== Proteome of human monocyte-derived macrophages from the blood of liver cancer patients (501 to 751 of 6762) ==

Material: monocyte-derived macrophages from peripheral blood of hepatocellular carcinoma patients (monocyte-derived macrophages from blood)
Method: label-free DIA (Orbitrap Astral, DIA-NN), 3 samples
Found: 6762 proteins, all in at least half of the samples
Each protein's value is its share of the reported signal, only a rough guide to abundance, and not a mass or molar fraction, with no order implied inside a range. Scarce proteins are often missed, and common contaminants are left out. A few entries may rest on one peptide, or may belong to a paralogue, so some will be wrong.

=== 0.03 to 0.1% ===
{"gene": "ACTN3", "protein_id": "A0A087WSZ2", "description": "Actinin alpha 3"}
{"gene": "ACTR1B", "protein_id": "P42025", "description": "Beta-centractin"}
{"gene": "AIFM1", "protein_id": "O95831", "description": "Apoptosis-inducing factor 1, mitochondrial"}
{"gene": "APOC3", "protein_id": "P02656", "description": "Apolipoprotein C-III"}
{"gene": "ARF1", "protein_id": "P84077", "description": "ADP-ribosylation factor 1"}
{"gene": "ARF5", "protein_id": "P84085", "description": "ADP-ribosylation factor 5"}
{"gene": "ATP5F1E", "protein_id": "P56381", "description": "ATP synthase F(1) complex subunit epsilon, mitochondrial"}
{"gene": "ATP5MJ", "protein_id": "P56378", "description": "ATP synthase F(0) complex subunit j, mitochondrial"}
{"gene": "CMPK1", "protein_id": "P30085", "description": "UMP-CMP kinase"}
{"gene": "CPT2", "protein_id": "P23786", "description": "Carnitine O-palmitoyltransferase 2, mitochondrial"}
{"gene": "CSTB", "protein_id": "P04080", "description": "Cystatin-B"}
{"gene": "DBI", "protein_id": "P07108", "description": "Acyl-CoA-binding protein"}
{"gene": "DDX39A", "protein_id": "O00148", "description": "ATP-dependent RNA helicase DDX39A"}
{"gene": "DDX50", "protein_id": "Q9BQ39", "description": "ATP-dependent RNA helicase DDX50"}
{"gene": "EEF1A2", "protein_id": "Q05639", "description": "Elongation factor 1-alpha 2"}
{"gene": "EIF6", "protein_id": "P56537", "description": "Eukaryotic translation initiation factor 6"}
{"gene": "FSCN1", "protein_id": "Q16658", "description": "Fascin"}
{"gene": "FUS", "protein_id": "P35637", "description": "RNA-binding protein FUS"}
{"gene": "GC", "protein_id": "P02774", "description": "Vitamin D-binding protein"}
{"gene": "GNG5", "protein_id": "P63218", "description": "Guanine nucleotide-binding protein G(I)/G(S)/G(O) subunit gamma-5"}
{"gene": "H2AZ1", "protein_id": "P0C0S5", "description": "Histone H2A.Z"}
{"gene": "HEXA", "protein_id": "P06865", "description": "Beta-hexosaminidase subunit alpha"}
{"gene": "HKDC1", "protein_id": "Q2TB90", "description": "Hexokinase HKDC1"}
{"gene": "HLA-B", "protein_id": "P01889", "description": "HLA class I histocompatibility antigen, B alpha chain"}
{"gene": "HLA-C", "protein_id": "P10321", "description": "HLA class I histocompatibility antigen, C alpha chain"}
{"gene": "HMCN1", "protein_id": "Q96RW7", "description": "Hemicentin-1"}
{"gene": "HP1BP3", "protein_id": "Q5SSJ5", "description": "Heterochromatin protein 1-binding protein 3"}
{"gene": "HPCA", "protein_id": "P84074", "description": "Neuron-specific calcium-binding protein hippocalcin"}
{"gene": "ICAM1", "protein_id": "P05362", "description": "Intercellular adhesion molecule 1"}
{"gene": "ITGA5", "protein_id": "P08648", "description": "Integrin alpha-5"}
{"gene": "LAMTOR1", "protein_id": "Q6IAA8", "description": "Ragulator complex protein LAMTOR1"}
{"gene": "LMAN1", "protein_id": "P49257", "description": "Protein ERGIC-53"}
{"gene": "LONP1", "protein_id": "K7EKE6", "description": "Lon protease homolog, mitochondrial"}
{"gene": "LRPAP1", "protein_id": "P30533", "description": "Alpha-2-macroglobulin receptor-associated protein"}
{"gene": "MAP2K2", "protein_id": "P36507", "description": "Dual specificity mitogen-activated protein kinase kinase 2"}
{"gene": "ME2", "protein_id": "P23368", "description": "NAD-dependent malic enzyme, mitochondrial"}
{"gene": "MPV17", "protein_id": "A8MTD3", "description": "Mitochondrial inner membrane protein MPV17"}
{"gene": "MT-CO2", "protein_id": "P00403", "description": "Cytochrome c oxidase subunit 2"}
{"gene": "NDUFA10", "protein_id": "O95299", "description": "NADH dehydrogenase [ubiquinone] 1 alpha subcomplex subunit 10, mitochondrial"}
{"gene": "NDUFB10", "protein_id": "O96000", "description": "NADH dehydrogenase [ubiquinone] 1 beta subcomplex subunit 10"}
{"gene": "NME1-NME2", "protein_id": "Q32Q12", "description": "Nucleoside diphosphate kinase"}
{"gene": "NUCB1", "protein_id": "Q02818", "description": "Nucleobindin-1"}
{"gene": "OGDH", "protein_id": "Q02218", "description": "2-oxoglutarate dehydrogenase complex component E1"}
{"gene": "PARK7", "protein_id": "Q99497", "description": "Parkinson disease protein 7"}
{"gene": "PC", "protein_id": "P11498", "description": "Pyruvate carboxylase, mitochondrial"}
{"gene": "PDHB", "protein_id": "P11177", "description": "Pyruvate dehydrogenase E1 component subunit beta, mitochondrial"}
{"gene": "PLBD2", "protein_id": "Q8NHP8", "description": "Putative phospholipase B-like 2"}
{"gene": "PLPBP", "protein_id": "O94903", "description": "Pyridoxal phosphate homeostasis protein"}
{"gene": "PPA2", "protein_id": "Q9H2U2", "description": "Inorganic pyrophosphatase 2, mitochondrial"}
{"gene": "PRPF19", "protein_id": "Q9UMS4", "description": "Pre-mRNA-processing factor 19"}
{"gene": "PSMB1", "protein_id": "P20618", "description": "Proteasome subunit beta type-1"}
{"gene": "PSME2", "protein_id": "Q9UL46", "description": "Proteasome activator complex subunit 2"}
{"gene": "PTGES3", "protein_id": "Q15185", "description": "Prostaglandin E synthase 3"}
{"gene": "RAB11B", "protein_id": "Q15907", "description": "Ras-related protein Rab-11B"}
{"gene": "RAB5A", "protein_id": "P20339", "description": "Ras-related protein Rab-5A"}
{"gene": "RALY", "protein_id": "Q9UKM9", "description": "RNA-binding protein Raly"}
{"gene": "RBM8A", "protein_id": "Q9Y5S9", "description": "RNA-binding protein 8A"}
{"gene": "RNASET2", "protein_id": "O00584", "description": "Ribonuclease T2"}
{"gene": "RPL11", "protein_id": "P62913", "description": "Large ribosomal subunit protein uL5"}
{"gene": "RPL17", "protein_id": "P18621", "description": "Large ribosomal subunit protein uL22"}
{"gene": "RPL23", "protein_id": "P62829", "description": "Large ribosomal subunit protein uL14"}
{"gene": "RPL30", "protein_id": "P62888", "description": "Large ribosomal subunit protein eL30"}
{"gene": "RPL35", "protein_id": "P42766", "description": "Large ribosomal subunit protein uL29"}
{"gene": "RPL5", "protein_id": "P46777", "description": "Large ribosomal subunit protein uL18"}
{"gene": "RPL7A", "protein_id": "P62424", "description": "Large ribosomal subunit protein eL8"}
{"gene": "RPS13", "protein_id": "P62277", "description": "Small ribosomal subunit protein uS15"}
{"gene": "SEC61B", "protein_id": "P60468", "description": "Protein transport protein Sec61 subunit beta"}
{"gene": "SEC63", "protein_id": "Q9UGP8", "description": "Translocation protein SEC63 homolog"}
{"gene": "SFXN1", "protein_id": "Q9H9B4", "description": "Sideroflexin-1"}
{"gene": "SNRNP200", "protein_id": "O75643", "description": "U5 small nuclear ribonucleoprotein 200 kDa helicase"}
{"gene": "SNRNP40", "protein_id": "Q96DI7", "description": "U5 small nuclear ribonucleoprotein 40 kDa protein"}
{"gene": "SNRPG", "protein_id": "P62308", "description": "Small nuclear ribonucleoprotein G"}
{"gene": "SPCS2", "protein_id": "Q15005", "description": "Signal peptidase complex subunit 2"}
{"gene": "STOM", "protein_id": "P27105", "description": "Stomatin"}
{"gene": "STT3A", "protein_id": "P46977", "description": "Dolichyl-diphosphooligosaccharide--protein glycosyltransferase subunit STT3A"}
{"gene": "TIMM13", "protein_id": "Q9Y5L4", "description": "Mitochondrial import inner membrane translocase subunit Tim13"}
{"gene": "TMEM43", "protein_id": "Q9BTV4", "description": "Transmembrane protein 43"}
{"gene": "TOMM22", "protein_id": "Q9NS69", "description": "Mitochondrial import receptor subunit TOM22 homolog"}
{"gene": "TUBA4B", "protein_id": "Q9H853", "description": "Tubulin-like protein alpha-4B"}
{"gene": "USP5", "protein_id": "P45974", "description": "Ubiquitin carboxyl-terminal hydrolase 5"}

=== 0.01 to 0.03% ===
{"gene": "ABRACL", "accession": "Q9P1F3", "description": "Costars family protein ABRACL"}
{"gene": "ALDH9A1", "accession": "P49189", "description": "4-trimethylaminobutyraldehyde dehydrogenase"}
{"gene": "ALG8", "accession": "A0A7P0T9Y0", "description": "Alpha-1,3-glucosyltransferase"}
{"gene": "ALYREF", "accession": "Q86V81", "description": "THO complex subunit 4"}
{"gene": "ANP32A", "accession": "P39687", "description": "Acidic leucine-rich nuclear phosphoprotein 32 family member A"}
{"gene": "ANXA7", "accession": "P20073", "description": "Annexin A7"}
{"gene": "APEX1", "accession": "P27695", "description": "DNA repair nuclease/redox regulator APEX1"}
{"gene": "APOH", "accession": "P02749", "description": "Beta-2-glycoprotein 1"}
{"gene": "ARHGDIA", "accession": "J3QQX2", "description": "Rho GDP-dissociation inhibitor 1"}
{"gene": "ARPC1B", "accession": "O15143", "description": "Actin-related protein 2/3 complex subunit 1B"}
{"gene": "ASPH", "accession": "Q12797", "description": "Aspartyl/asparaginyl beta-hydroxylase"}
{"gene": "ATP5IF1", "accession": "Q9UII2", "description": "ATPase inhibitor, mitochondrial"}
{"gene": "ATP5PB", "accession": "P24539", "description": "ATP synthase peripheral stalk subunit b, mitochondrial"}
{"gene": "ATP6V0D2", "accession": "Q8N8Y2", "description": "V-type proton ATPase subunit d 2"}
{"gene": "ATP6V1G1", "accession": "O75348", "description": "V-type proton ATPase subunit G 1"}
{"gene": "B3GAT3", "accession": "O94766", "description": "Galactosylgalactosylxylosylprotein 3-beta-glucuronosyltransferase 3"}
{"gene": "BCLAF1", "accession": "Q9NYF8", "description": "Bcl-2-associated transcription factor 1"}
{"gene": "CAB39", "accession": "Q9Y376", "description": "Calcium-binding protein 39"}
{"gene": "CCT2", "accession": "P78371", "description": "T-complex protein 1 subunit beta"}
{"gene": "CCT3", "accession": "P49368", "description": "T-complex protein 1 subunit gamma"}
{"gene": "CCT7", "accession": "Q99832", "description": "T-complex protein 1 subunit eta"}
{"gene": "CCT8", "accession": "P50990", "description": "T-complex protein 1 subunit theta"}
{"gene": "CDC37", "accession": "K7EKQ2", "description": "Hsp90 co-chaperone Cdc37"}
{"gene": "CHCHD3", "accession": "Q9NX63", "description": "MICOS complex subunit MIC19"}
{"gene": "CLTA", "accession": "P09496", "description": "Clathrin light chain A"}
{"gene": "CMC1", "accession": "Q7Z7K0", "description": "COX assembly mitochondrial protein homolog"}
{"gene": "CNPY2", "accession": "Q9Y2B0", "description": "Protein canopy homolog 2"}
{"gene": "COTL1", "accession": "Q14019", "description": "Coactosin-like protein"}
{"gene": "COX7C", "accession": "P15954", "description": "Cytochrome c oxidase subunit 7C, mitochondrial"}
{"gene": "CPNE1", "accession": "Q99829", "description": "Copine-1"}
{"gene": "CPT1A", "accession": "P50416", "description": "Carnitine O-palmitoyltransferase 1, liver isoform"}
{"gene": "CTPS1", "accession": "P17812", "description": "CTP synthase 1"}
{"gene": "CTSH", "accession": "A0A7I2V3E8", "description": "Cathepsin H"}
{"gene": "CYB5B", "accession": "O43169", "description": "Cytochrome b5 type B"}
{"gene": "DDT", "accession": "P30046", "description": "D-dopachrome decarboxylase"}
{"gene": "DDX17", "accession": "Q92841", "description": "Probable ATP-dependent RNA helicase DDX17"}
{"gene": "DLAT", "accession": "P10515", "description": "Dihydrolipoyllysine-residue acetyltransferase component of pyruvate dehydrogenase complex, mitochondrial"}
{"gene": "DNAJB11", "accession": "Q9UBS4", "description": "DnaJ homolog subfamily B member 11"}
{"gene": "DNAJC3", "accession": "Q13217", "description": "DnaJ homolog subfamily C member 3"}
{"gene": "DNASE2", "accession": "O00115", "description": "Deoxyribonuclease-2-alpha"}
{"gene": "DNTTIP2", "accession": "Q5QJE6", "description": "Deoxynucleotidyltransferase terminal-interacting protein 2"}
{"gene": "ECI1", "accession": "P42126", "description": "Enoyl-CoA delta isomerase 1, mitochondrial"}
{"gene": "EEF1G", "accession": "P26641", "description": "Elongation factor 1-gamma"}
{"gene": "EIF4A3", "accession": "P38919", "description": "Eukaryotic initiation factor 4A-III"}
{"gene": "ERLIN1", "accession": "O75477", "description": "Erlin-1"}
{"gene": "ESYT1", "accession": "Q9BSJ8", "description": "Extended synaptotagmin-1"}
{"gene": "F2", "accession": "P00734", "description": "Prothrombin"}
{"gene": "FAF2", "accession": "Q96CS3", "description": "FAS-associated factor 2"}
{"gene": "FERMT3", "accession": "Q86UX7", "description": "Fermitin family homolog 3"}
{"gene": "FLNB", "accession": "O75369", "description": "Filamin-B"}
{"gene": "FOXRED1", "accession": "Q96CU9", "description": "FAD-dependent oxidoreductase domain-containing protein 1"}
{"gene": "GGT1", "accession": "P19440", "description": "Glutathione hydrolase 1 proenzyme"}
{"gene": "GINM1", "accession": "Q5TFA5", "description": "Glycosylated integral membrane protein 1"}
{"gene": "GPC4", "accession": "O75487", "description": "Glypican-4"}
{"gene": "GPI", "accession": "P06744", "description": "Glucose-6-phosphate isomerase"}
{"gene": "GRK7", "accession": "Q8WTQ7", "description": "Rhodopsin kinase GRK7"}
{"gene": "GRSF1", "accession": "Q12849", "description": "G-rich sequence factor 1"}
{"gene": "GSTP1", "accession": "P09211", "description": "Glutathione S-transferase P"}
{"gene": "HINT1", "accession": "P49773", "description": "Adenosine 5'-monophosphoramidase HINT1"}
{"gene": "HK1", "accession": "P19367", "description": "Hexokinase-1"}
{"gene": "HMGB1", "accession": "P09429", "description": "High mobility group protein B1"}
{"gene": "IARS2", "accession": "Q9NSE4", "description": "Isoleucine--tRNA ligase, mitochondrial"}
{"gene": "IDH3B", "accession": "O43837", "description": "Isocitrate dehydrogenase [NAD] subunit beta, mitochondrial"}
{"gene": "IGF2R", "accession": "P11717", "description": "Cation-independent mannose-6-phosphate receptor"}
{"gene": "ITGAM", "accession": "P11215", "description": "Integrin alpha-M"}
{"gene": "ITGAV", "accession": "P06756", "description": "Integrin alpha-V"}
{"gene": "IVD", "accession": "P26440", "description": "Isovaleryl-CoA dehydrogenase, mitochondrial"}
{"gene": "KIF5B", "accession": "P33176", "description": "Kinesin-1 heavy chain"}
{"gene": "KPNA3", "accession": "O00505", "description": "Importin subunit alpha-4"}
{"gene": "KPNB1", "accession": "Q14974", "description": "Importin subunit beta-1"}
{"gene": "LAMTOR4", "accession": "Q0VGL1", "description": "Ragulator complex protein LAMTOR4"}
{"gene": "LAP3", "accession": "P28838", "description": "Cytosol aminopeptidase"}
{"gene": "LBR", "accession": "Q14739", "description": "Delta(14)-sterol reductase LBR"}
{"gene": "LPL", "accession": "P06858", "description": "Lipoprotein lipase"}
{"gene": "MACF1", "accession": "H3BQK9", "description": "Microtubule actin crosslinking factor 1"}
{"gene": "MANF", "accession": "P55145", "description": "Mesencephalic astrocyte-derived neurotrophic factor"}
{"gene": "MESD", "accession": "Q14696", "description": "LRP chaperone MESD"}
{"gene": "MLEC", "accession": "Q14165", "description": "Malectin"}
{"gene": "MRPS27", "accession": "A0A8Q3WKF1", "description": "Mitochondrial ribosomal protein S27"}
{"gene": "MT-ATP6", "accession": "P00846", "description": "ATP synthase F(0) complex subunit a"}
{"gene": "MT-ATP8", "accession": "P03928", "description": "ATP synthase F(0) complex subunit 8"}
{"gene": "MTDH", "accession": "Q86UE4", "description": "Protein LYRIC"}
{"gene": "MVP", "accession": "Q14764", "description": "Major vault protein"}
{"gene": "MYH9", "accession": "P35579", "description": "Myosin-9"}
{"gene": "MYL9", "accession": "P24844", "description": "Myosin regulatory light polypeptide 9"}
{"gene": "MYOF", "accession": "Q9NZM1", "description": "Myoferlin"}
{"gene": "NAPA", "accession": "P54920", "description": "Alpha-soluble NSF attachment protein"}
{"gene": "NAXE", "accession": "Q8NCW5", "description": "NAD(P)H-hydrate epimerase"}
{"gene": "NDUFA5", "accession": "Q16718", "description": "NADH dehydrogenase [ubiquinone] 1 alpha subcomplex subunit 5"}
{"gene": "NDUFB11", "accession": "Q9NX14", "description": "NADH dehydrogenase [ubiquinone] 1 beta subcomplex subunit 11, mitochondrial"}
{"gene": "NDUFS2", "accession": "O75306", "description": "NADH dehydrogenase [ubiquinone] iron-sulfur protein 2, mitochondrial"}
{"gene": "NDUFS8", "accession": "O00217", "description": "NADH dehydrogenase [ubiquinone] iron-sulfur protein 8, mitochondrial"}
{"gene": "NME2P1", "accession": "O60361", "description": "Putative nucleoside diphosphate kinase"}
{"gene": "NOP56", "accession": "O00567", "description": "Nucleolar protein 56"}
{"gene": "NOP58", "accession": "Q9Y2X3", "description": "Nucleolar protein 58"}
{"gene": "NUCB2", "accession": "P80303", "description": "Nucleobindin-2"}
{"gene": "NUCKS1", "accession": "Q9H1E3", "description": "Nuclear ubiquitous casein and cyclin-dependent kinase substrate 1"}
{"gene": "NUDT21", "accession": "O43809", "description": "Cleavage and polyadenylation specificity factor subunit 5"}
{"gene": "NUP93", "accession": "Q8N1F7", "description": "Nuclear pore complex protein Nup93"}
{"gene": "OCIAD1", "accession": "Q9NX40", "description": "OCIA domain-containing protein 1"}
{"gene": "OGDHL", "accession": "Q9ULD0", "description": "2-oxoglutarate dehydrogenase-like, mitochondrial"}
{"gene": "PAPOLA", "accession": "P51003", "description": "Poly(A) polymerase alpha"}
{"gene": "PCBP1", "accession": "Q15365", "description": "Poly(rC)-binding protein 1"}
{"gene": "PGRMC2", "accession": "O15173", "description": "Membrane-associated progesterone receptor component 2"}
{"gene": "PLAUR", "accession": "Q03405", "description": "Urokinase plasminogen activator surface receptor"}
{"gene": "PLEC", "accession": "Q15149", "description": "Plectin"}
{"gene": "PLOD1", "accession": "Q02809", "description": "Procollagen-lysine,2-oxoglutarate 5-dioxygenase 1"}
{"gene": "PLS1", "accession": "Q14651", "description": "Plastin-1"}
{"gene": "PMPCB", "accession": "O75439", "description": "Mitochondrial-processing peptidase subunit beta"}
{"gene": "POR", "accession": "P16435", "description": "NADPH--cytochrome P450 reductase"}
{"gene": "PPM1G", "accession": "O15355", "description": "Protein phosphatase 1G"}
{"gene": "PPP2R1A", "accession": "P30153", "description": "Serine/threonine-protein phosphatase 2A 65 kDa regulatory subunit A alpha isoform"}
{"gene": "PRP4K", "accession": "Q13523", "description": "Serine/threonine-protein kinase PRP4 homolog"}
{"gene": "PSMA4", "accession": "P25789", "description": "Proteasome subunit alpha type-4"}
{"gene": "PSMC3", "accession": "E9PM69", "description": "Proteasome 26S subunit, ATPase 3"}
{"gene": "PTBP2", "accession": "Q9UKA9", "description": "Polypyrimidine tract-binding protein 2"}
{"gene": "RAB14", "accession": "P61106", "description": "Ras-related protein Rab-14"}
{"gene": "RAB2A", "accession": "P61019", "description": "Ras-related protein Rab-2A"}
{"gene": "RAB5C", "accession": "P51148", "description": "Ras-related protein Rab-5C"}
{"gene": "RAP1B", "accession": "P61224", "description": "Ras-related protein Rap-1b"}
{"gene": "RBM3", "accession": "P98179", "description": "RNA-binding protein 3"}
{"gene": "RNH1", "accession": "P13489", "description": "Ribonuclease inhibitor"}
{"gene": "RPL10A", "accession": "P62906", "description": "Large ribosomal subunit protein uL1"}
{"gene": "RPL12", "accession": "P30050", "description": "Large ribosomal subunit protein uL11"}
{"gene": "RPL13A", "accession": "P40429", "description": "Large ribosomal subunit protein uL13"}
{"gene": "RPL22", "accession": "P35268", "description": "Large ribosomal subunit protein eL22"}
{"gene": "RPL27", "accession": "P61353", "description": "Large ribosomal subunit protein eL27"}
{"gene": "RPL31", "accession": "P62899", "description": "Large ribosomal subunit protein eL31"}
{"gene": "RPL35A", "accession": "P18077", "description": "Large ribosomal subunit protein eL33"}
{"gene": "RPL7", "accession": "P18124", "description": "Large ribosomal subunit protein uL30"}
{"gene": "RPLP0P6", "accession": "Q8NHW5", "description": "Putative ribosomal protein uL10-like"}
{"gene": "RPS10-NUDT3", "accession": "A0A1W2PQS6", "description": "Small ribosomal subunit protein eS10"}
{"gene": "RPS11", "accession": "P62280", "description": "Small ribosomal subunit protein uS17"}
{"gene": "RPS15A", "accession": "P62244", "description": "Small ribosomal subunit protein uS8"}
{"gene": "RPS18", "accession": "P62269", "description": "Small ribosomal subunit protein uS13"}
{"gene": "RPS2", "accession": "P15880", "description": "Small ribosomal subunit protein uS5"}
{"gene": "RPS21", "accession": "P63220", "description": "Small ribosomal subunit protein eS21"}
{"gene": "RPS28", "accession": "P62857", "description": "Small ribosomal subunit protein eS28"}
{"gene": "RSL1D1", "accession": "O76021", "description": "Ribosomal L1 domain-containing protein 1"}
{"gene": "SAP18", "accession": "O00422", "description": "Histone deacetylase complex subunit SAP18"}
{"gene": "SDCBP", "accession": "O00560", "description": "Syntenin-1"}
{"gene": "SEC11A", "accession": "P67812", "description": "Signal peptidase complex catalytic subunit SEC11A"}
{"gene": "SEC16A", "accession": "A0A8I5KPG1", "description": "Protein transport protein sec16"}
{"gene": "SEC61A1", "accession": "P61619", "description": "Protein transport protein Sec61 subunit alpha isoform 1"}
{"gene": "SF3B3", "accession": "Q15393", "description": "Splicing factor 3B subunit 3"}
{"gene": "SLC16A3", "accession": "O15427", "description": "Monocarboxylate transporter 4"}
{"gene": "SLC25A1", "accession": "P53007", "description": "Tricarboxylate transport protein, mitochondrial"}
{"gene": "SLC3A2", "accession": "A0A7P0TBF8", "description": "Solute carrier family 3 member 2"}
{"gene": "SLIRP", "accession": "Q9GZT3", "description": "SRA stem-loop-interacting RNA-binding protein, mitochondrial"}
{"gene": "SMIM20", "accession": "Q8N5G0", "description": "Small integral membrane protein 20"}
{"gene": "SNRPD2", "accession": "P62316", "description": "Small nuclear ribonucleoprotein Sm D2"}
{"gene": "SPCS1", "accession": "A0A5F9YFS9", "description": "Signal peptidase complex subunit 1"}
{"gene": "SPP1", "accession": "P10451", "description": "Osteopontin"}
{"gene": "SRP9", "accession": "P49458", "description": "Signal recognition particle 9 kDa protein"}
{"gene": "SRPRA", "accession": "P08240", "description": "Signal recognition particle receptor subunit alpha"}
{"gene": "SUCLA2", "accession": "Q9P2R7", "description": "Succinate--CoA ligase [ADP-forming] subunit beta, mitochondrial"}
{"gene": "SUCLG2", "accession": "Q96I99", "description": "Succinate--CoA ligase [GDP-forming] subunit beta, mitochondrial"}
{"gene": "TGFB1", "accession": "P01137", "description": "Transforming growth factor beta-1 proprotein"}
{"gene": "THOP1", "accession": "P52888", "description": "Thimet oligopeptidase"}
{"gene": "TIMM9", "accession": "Q9Y5J7", "description": "Mitochondrial import inner membrane translocase subunit Tim9"}
{"gene": "TM9SF3", "accession": "Q9HD45", "description": "Transmembrane 9 superfamily member 3"}
{"gene": "TMED2", "accession": "Q15363", "description": "Transmembrane emp24 domain-containing protein 2"}
{"gene": "TMED4", "accession": "Q7Z7H5", "description": "Transmembrane emp24 domain-containing protein 4"}
{"gene": "TMPO", "accession": "P42166", "description": "Lamina-associated polypeptide 2, isoform alpha"}
{"gene": "TMX1", "accession": "Q9H3N1", "description": "Thioredoxin-related transmembrane protein 1"}
{"gene": "TMX3", "accession": "Q96JJ7", "description": "Protein disulfide-isomerase TMX3"}
{"gene": "TOMM40", "accession": "O96008", "description": "Mitochondrial import receptor subunit TOM40 homolog"}
{"gene": "TOMM6", "accession": "Q96B49", "description": "Mitochondrial import receptor subunit TOM6 homolog"}
{"gene": "TUBB2B", "accession": "Q9BVA1", "description": "Tubulin beta-2B chain"}
{"gene": "TXNDC5", "accession": "Q8NBS9", "description": "Thioredoxin domain-containing protein 5"}
{"gene": "U2SURP", "accession": "O15042", "description": "U2 snRNP-associated SURP motif-containing protein"}